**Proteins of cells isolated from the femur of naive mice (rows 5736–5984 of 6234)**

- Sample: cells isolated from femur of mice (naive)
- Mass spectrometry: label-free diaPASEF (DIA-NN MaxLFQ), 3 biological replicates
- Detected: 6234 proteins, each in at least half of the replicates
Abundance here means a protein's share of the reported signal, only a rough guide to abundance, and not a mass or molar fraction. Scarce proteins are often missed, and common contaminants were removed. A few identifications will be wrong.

- Pold3 — 9.1 ppm, seen in 2 of 3
- Spata45 — 9.1 ppm, seen in 2 of 3
- Slc30a7 — 9.1 ppm
- Chid1 — 9.1 ppm, seen in 2 of 3
- Psme4 — 9.1 ppm
- Armc6 — 9.1 ppm
- Fntb — 9.1 ppm
- Ube2j2 — 9.1 ppm
- Nubpl — 9 ppm, seen in 2 of 3
- Paxx — 9 ppm
- Cyp2t4 — 9 ppm, seen in 2 of 3
- Ckap2 — 9 ppm, seen in 2 of 3
- Ighv1-31 — 9 ppm
- Tbl3 — 9 ppm, seen in 2 of 3
- Angel2 — 9 ppm
- Ap5z1 — 9 ppm, seen in 2 of 3
- Cers2 — 9 ppm, seen in 2 of 3
- Pno1 — 9 ppm
- Mpc1 — 9 ppm, seen in 2 of 3
- Uhrf2 — 9 ppm, seen in 2 of 3
- Ctsl — 9 ppm
- Sdsl — 9 ppm
- Dhrs7b — 9 ppm, seen in 2 of 3
- Chchd1 — 9 ppm
- Sla — 9 ppm
- Zfand5 — 9 ppm
- Haus5 — 8.9 ppm
- Whr1 — 8.9 ppm, seen in 2 of 3
- Mtnd4 — 8.9 ppm
- Irf4 — 8.9 ppm
- Dnase1l1 — 8.9 ppm
- Gpc4 — 8.9 ppm, seen in 2 of 3
- Rad17 — 8.8 ppm, seen in 2 of 3
- Ggps1 — 8.8 ppm, seen in 2 of 3
- Tmem59 — 8.8 ppm
- Siglec10 — 8.8 ppm
- Cox7a2l — 8.8 ppm, seen in 2 of 3
- Ing1 — 8.8 ppm, seen in 2 of 3
- Gtpbp3 — 8.8 ppm
- Fra10ac1 — 8.8 ppm
- Cln5 — 8.8 ppm, seen in 2 of 3
- Heatr6 — 8.8 ppm
- Rnase6 — 8.8 ppm
- Cdk12 — 8.7 ppm
- Aff1 — 8.7 ppm
- Baiap2 — 8.7 ppm, seen in 2 of 3
- Cblb — 8.7 ppm
- Kmt2c — 8.7 ppm
- Amt — 8.7 ppm, seen in 2 of 3
- Ddx51 — 8.7 ppm
- Itpk1 — 8.7 ppm
- Nudt7 — 8.7 ppm
- Nfam1 — 8.7 ppm
- Zbtb2 — 8.6 ppm, seen in 2 of 3
- Sap30 — 8.6 ppm, seen in 2 of 3
- Il10rb — 8.6 ppm
- Tank — 8.6 ppm
- Maob — 8.6 ppm, seen in 2 of 3
- Pax5 — 8.6 ppm
- Gemin8 — 8.6 ppm
- Rnf7 — 8.6 ppm
- Rapgef1 — 8.6 ppm
- Znf687 — 8.6 ppm
- Cops7b — 8.6 ppm
- Akap8l — 8.6 ppm
- Yeats2 — 8.6 ppm, seen in 2 of 3
- Neil3 — 8.5 ppm
- Slc30a1 — 8.5 ppm, seen in 2 of 3
- Ttc33 — 8.5 ppm
- Znf22 — 8.5 ppm, seen in 2 of 3
- Cbfa2t3 — 8.5 ppm, seen in 2 of 3
- Filip1l — 8.5 ppm
- Plxdc2 — 8.5 ppm, seen in 2 of 3
- Cep72 — 8.5 ppm
- Dclk1 — 8.5 ppm
- Arhgap31 — 8.4 ppm
- Vkorc1l1 — 8.4 ppm
- Ncoa1 — 8.4 ppm
- Usp34 — 8.4 ppm
- Mrps24 — 8.4 ppm, seen in 2 of 3
- Tmppe — 8.4 ppm, seen in 2 of 3
- Megf9 — 8.4 ppm, seen in 2 of 3
- Gpbp1 — 8.4 ppm
- Dnajc21 — 8.4 ppm
- Cask — 8.4 ppm, seen in 2 of 3
- Arl6ip6 — 8.4 ppm, seen in 2 of 3
- Brpf1 — 8.4 ppm, seen in 2 of 3
- Tp53rkb — 8.4 ppm
- DSCC1 — 8.4 ppm
- Cep152 — 8.4 ppm
- Rgs3 — 8.4 ppm
- Slc43a3 — 8.4 ppm, seen in 2 of 3
- Kdm3a — 8.4 ppm
- Tbc1d8 — 8.3 ppm, seen in 2 of 3
- Srpk2 — 8.3 ppm
- Mcfd2 — 8.3 ppm
- Septin4 — 8.3 ppm
- Nf1 — 8.3 ppm, seen in 2 of 3
- Abca2 — 8.3 ppm, seen in 2 of 3
- Pdrg1 — 8.3 ppm
- Lmbrd1 — 8.3 ppm, seen in 2 of 3
- Aplp2 — 8.3 ppm
- Ddx55 — 8.3 ppm, seen in 2 of 3
- Epsti1 — 8.3 ppm, seen in 2 of 3
- Mettl1 — 8.2 ppm
- Utp23 — 8.2 ppm, seen in 2 of 3
- Bank1 — 8.2 ppm
- Gzma — 8.2 ppm, seen in 2 of 3
- Zfp28 — 8.2 ppm, seen in 2 of 3
- Tut1 — 8.2 ppm, seen in 2 of 3
- Plscr3 — 8.2 ppm, seen in 2 of 3
- Hmgxb4 — 8.2 ppm, seen in 2 of 3
- Tbc1d8b — 8.2 ppm, seen in 2 of 3
- Urgcp — 8.2 ppm, seen in 2 of 3
- Slc12a2 — 8.2 ppm
- Khdrbs3 — 8.1 ppm, seen in 2 of 3
- Ccnd3 — 8.1 ppm, seen in 2 of 3
- Gtf2h1 — 8.1 ppm
- Coil — 8.1 ppm
- Rchy1 — 8.1 ppm
- Enpp6 — 8.1 ppm, seen in 2 of 3
- Rbis — 8.1 ppm
- Cdca7l — 8.1 ppm, seen in 2 of 3
- Znf280c — 8.1 ppm, seen in 2 of 3
- Rsrc2 — 8.1 ppm, seen in 2 of 3
- Hmbox1 — 8.1 ppm
- Zfyve1 — 8.1 ppm
- Kat8 — 8.1 ppm, seen in 2 of 3
- Pctp — 8.1 ppm
- Degs1 — 8.1 ppm, seen in 2 of 3
- Mrpl32 — 8.1 ppm
- Tnfrsf1a — 8.1 ppm
- Hps5 — 8 ppm
- Abi3bp — 8 ppm, seen in 2 of 3
- Pmm1 — 8 ppm, seen in 2 of 3
- Chd9 — 8 ppm, seen in 2 of 3
- Recql4 — 7.9 ppm, seen in 2 of 3
- Stab2 — 7.9 ppm, seen in 2 of 3
- Sparcl1 — 7.9 ppm, seen in 2 of 3
- Taf12 — 7.9 ppm, seen in 2 of 3
- Mafk — 7.9 ppm, seen in 2 of 3
- Tmtc3 — 7.9 ppm, seen in 2 of 3
- Urb1 — 7.9 ppm, seen in 2 of 3
- Gmpr — 7.9 ppm, seen in 2 of 3
- Nle1 — 7.9 ppm, seen in 2 of 3
- Rras2 — 7.9 ppm, seen in 2 of 3
- Q8VE95, UPF0598 protein C8orf82 homolog — 7.9 ppm, seen in 2 of 3
- Thg1l — 7.9 ppm
- Mup2 — 7.8 ppm
- Rpl7l1 — 7.8 ppm
- Itpr2 — 7.8 ppm, seen in 2 of 3
- Fxr2 — 7.8 ppm
- Trmt6 — 7.8 ppm
- Ube2t — 7.8 ppm, seen in 2 of 3
- Ankmy2 — 7.8 ppm
- Bach2 — 7.8 ppm, seen in 2 of 3
- Q149G0, UPF0561 protein C2orf68 homolog — 7.7 ppm, seen in 2 of 3
- Pigq — 7.7 ppm, seen in 2 of 3
- Cnst — 7.7 ppm
- Trip10 — 7.7 ppm
- Vps37a — 7.7 ppm
- Wbp4 — 7.7 ppm
- Cpeb4 — 7.7 ppm
- Avl9 — 7.7 ppm, seen in 2 of 3
- Ubash3b — 7.7 ppm, seen in 2 of 3
- Ubr3 — 7.7 ppm
- Q8R3Y5, Uncharacterized protein C19orf47 homolog — 7.7 ppm, seen in 2 of 3
- Wipi1 — 7.7 ppm
- Mllt1 — 7.7 ppm, seen in 2 of 3
- Trmt1 — 7.7 ppm, seen in 2 of 3
- Nrp1 — 7.7 ppm, seen in 2 of 3
- Ccdc177 — 7.7 ppm, seen in 2 of 3
- Card6 — 7.6 ppm
- Man1b1 — 7.6 ppm
- Hspbap1 — 7.6 ppm
- Enpp1 — 7.6 ppm
- Fibp — 7.6 ppm, seen in 2 of 3
- Ndc1 — 7.6 ppm, seen in 2 of 3
- Vrk2 — 7.6 ppm, seen in 2 of 3
- Pde5a — 7.6 ppm, seen in 2 of 3
- Epc1 — 7.5 ppm
- Parva — 7.5 ppm, seen in 2 of 3
- Txnl4a — 7.5 ppm, seen in 2 of 3
- Igkv12-44 — 7.5 ppm, seen in 2 of 3
- Pip5k1c — 7.5 ppm, seen in 2 of 3
- Timp2 — 7.5 ppm, seen in 2 of 3
- Gbp5 — 7.5 ppm, seen in 2 of 3
- Ascc1 — 7.5 ppm, seen in 2 of 3
- Rbpj — 7.5 ppm
- Hfe — 7.4 ppm
- Cdc42ep4 — 7.4 ppm
- Vmp1 — 7.4 ppm, seen in 2 of 3
- Alkbh3 — 7.4 ppm, seen in 2 of 3
- Parp4 — 7.4 ppm, seen in 2 of 3
- Chst13 — 7.4 ppm
- Elp5 — 7.4 ppm
- Csrp2 — 7.4 ppm
- Rrp7a — 7.4 ppm
- Plau — 7.4 ppm, seen in 2 of 3
- Tinf2 — 7.3 ppm
- Coa6 — 7.3 ppm
- Mtres1 — 7.3 ppm, seen in 2 of 3
- Diaph3 — 7.3 ppm
- Vps37b — 7.3 ppm
- Wdr48 — 7.3 ppm, seen in 2 of 3
- Nsl1 — 7.3 ppm
- Vps26c — 7.3 ppm, seen in 2 of 3
- Wdfy2 — 7.3 ppm, seen in 2 of 3
- Csnk1g2/Csnk1g3 — 7.3 ppm, seen in 2 of 3
- Tbc1d10a — 7.3 ppm, seen in 2 of 3
- Tpmt — 7.3 ppm
- Brca1 — 7.3 ppm
- Ly6g6f — 7.3 ppm, seen in 2 of 3
- Ercc1 — 7.2 ppm, seen in 2 of 3
- Znf593 — 7.2 ppm, seen in 2 of 3
- Nmd3 — 7.2 ppm
- Cox20 — 7.2 ppm, seen in 2 of 3
- Cyhr1 — 7.1 ppm
- Gsk3a — 7.1 ppm
- Il18 — 7.1 ppm, seen in 2 of 3
- Dtd1 — 7.1 ppm
- Slc9a2 — 7.1 ppm, seen in 2 of 3
- Flt4 — 7 ppm, seen in 2 of 3
- Nos1ap — 7 ppm, seen in 2 of 3
- Fam210b — 7 ppm
- Ddx10 — 7 ppm, seen in 2 of 3
- Tmem11 — 7 ppm, seen in 2 of 3
- Chmp6 — 7 ppm, seen in 2 of 3
- Ppm1d — 7 ppm, seen in 2 of 3
- Utp6 — 7 ppm, seen in 2 of 3
- N4bp2l1 — 6.9 ppm
- Noc3l — 6.9 ppm, seen in 2 of 3
- Esam — 6.9 ppm, seen in 2 of 3
- Txndc15 — 6.9 ppm
- Angpt1 — 6.9 ppm
- Sirt6 — 6.9 ppm, seen in 2 of 3
- Mmrn2 — 6.8 ppm, seen in 2 of 3
- Morc2a — 6.8 ppm, seen in 2 of 3
- Hpgds — 6.8 ppm, seen in 2 of 3
- Tmem186 — 6.8 ppm
- Guf1 — 6.8 ppm, seen in 2 of 3
- Rxra/Rxrb — 6.8 ppm, seen in 2 of 3
- Lamtor4 — 6.8 ppm, seen in 2 of 3
- Mapk7 — 6.8 ppm, seen in 2 of 3
- Sfxn2 — 6.7 ppm, seen in 2 of 3
- Cpb2 — 6.7 ppm, seen in 2 of 3
- AU041133 — 6.7 ppm, seen in 2 of 3
- Pptc7 — 6.7 ppm, seen in 2 of 3
- Tbc1d2 — 6.7 ppm, seen in 2 of 3